## Seed maturation protein PM21 (PM21) in Glycine max

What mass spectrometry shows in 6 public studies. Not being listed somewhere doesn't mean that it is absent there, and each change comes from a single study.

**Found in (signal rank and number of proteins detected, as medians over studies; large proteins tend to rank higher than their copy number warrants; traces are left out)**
seed | #130 of 3500 (1 study)
alternative protein food | #390 of 4300 (1 study)
soy milk | #98 of 160 (1 study)
radicle | #540 of 3100 (1 study)
tempeh (microbial community with Glycine max) | #350 of 1100 (1 study)
tofu | #850 of 1300 (1 study)
root | #3500 of 5500 (1 study)

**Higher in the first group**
roots including hypocotyl of 4-day-old soybean seedlings, flooding-tolerant mutant line | flooding (2 days) vs non-flooded, in mutant line | 2.3× (n=3)